# Putative PIP5K1A and PSMD4-like protein (PIPSL) in Homo sapiens

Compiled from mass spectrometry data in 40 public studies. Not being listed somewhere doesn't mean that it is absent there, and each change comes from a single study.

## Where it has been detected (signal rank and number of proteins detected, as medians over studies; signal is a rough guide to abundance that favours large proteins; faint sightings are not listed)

• aortic smooth muscle cells; no. 450 of 5300 (1 study)
• THP-1 macrophages (Homo sapiens with Vaccinia virus); no. 1500 of 7200 (1 study)
• HFFF-TERT fibroblasts (Homo sapiens with Vaccinia virus); no. 1400 of 5800 (1 study)
• HFFF-TERT fibroblasts; no. 1400 of 5700 (1 study)
• MAST109 cells; no. 2100 of 8700 (1 study)
• Mast97 cells; no. 2200 of 8700 (1 study)
• KCNR cells; no. 2300 of 8700 (1 study)
• HLE-B3 cells; no. 1800 of 4600 (1 study)
• 786-O cells; no. 1000 of 1600 (1 study)
• urinary bladder; no. 2000 of 4600 (1 study)
• Hs 578T cells; no. 2500 of 5500 (1 study)
• THP-1 macrophages; no. 2600 of 6300 (2 studies, 1500 to 3800)
• Flp-In T-REx 293 cells; no. 3100 of 8300 (1 study)
• iPSC-derived astrocytes; no. 2600 of 6000 (2 studies, 2300 to 3000)
• ERα-CALUX cells; no. 2400 of 4700 (1 study)
• monocyte-derived mature dendritic cells (Homo sapiens with Human alphaherpesvirus 2); no. 2300 of 3800 (1 study)
• SUM159PT cells; no. 3100 of 5500 (1 study)
• leukemic stem/progenitor cells; no. 3700 of 7800 (1 study)
• 143B cells; no. 2900 of 4500 (1 study)
• K562 cells; no. 3700 of 7100 (3 studies, 2600 to 4900)
• mobilized peripheral blood CD34+ cells; no. 4000 of 8300 (1 study)
• soleus muscle; no. 3300 of 5800 (1 study)
• entorhinal cortex; no. 3200 of 4800 (1 study)
• CA1 region of hippocampus; no. 3400 of 5300 (1 study)
• craniopharyngioma; no. 3500 of 5300 (1 study)
• PANC-1 cells; no. 4500 of 8400 (1 study)
• cultured breast cell line; no. 4200 of 6900 (1 study)
• RKO cells; no. 4300 of 7100 (2 studies, 4200 to 4500)
• HEK293T cells; no. 4300 of 6800 (6 studies, 2200 to 6100)
• retinal pigment epithelium; no. 4400 of 7100 (1 study)
• foreskin fibroblasts; no. 4400 of 7200 (1 study)
• articular chondrocytes; no. 4600 of 7200 (1 study)
• cerebral organoids; no. 4800 of 7800 (1 study)
• embryonic stem cells; no. 4600 of 7200 (1 study)
• HT-1080 cells; no. 5400 of 8900 (1 study)
• induced pluripotent stem cells; no. 5000 of 7500 (2 studies, 5000 to 5100)

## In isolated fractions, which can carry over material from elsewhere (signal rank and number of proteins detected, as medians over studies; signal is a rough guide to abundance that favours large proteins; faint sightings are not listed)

• U2OS cells, microtubule-enriched residue; no. 410 of 2800 (1 study)

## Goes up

• elesclomol with CuCl2 vs vehicle (DMSO), in human HT-1080 fibrosarcoma cells: 1.4x (n=3)
• day 7 of differentiation vs day 0 iPSCs, in human Ff-I01 iPSCs differentiated into hepatocyte-like cells in 2D culture: 1.4x (n=3)
• day 13 of differentiation vs day 0 iPSCs, in human Ff-I01 iPSCs differentiated into hepatocyte-like cells in 2D culture: 1.8x (n=3)

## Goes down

• embryoid bodies vs iPSCs, in embryoid bodies differentiated from human hi12 iPSCs vs human hi12 induced pluripotent stem cells: 1.4x (n=3)
• fragile X syndrome vs control, in neurons differentiated from human pluripotent stem cells: quantified only in Control (n=4)

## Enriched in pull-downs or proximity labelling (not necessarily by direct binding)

• BirA*-LSD1 pull-down vs BirA*-NLS, in streptavidin pull-downs from human HEK293T cells transiently expressing BirA* fusion proteins: quantified only in LSD1 bait (n=3)
• BirA*-PHF21A pull-down vs BirA*-NLS, in streptavidin pull-downs from human HEK293T cells transiently expressing BirA* fusion proteins: quantified only in PHF21A bait (n=3)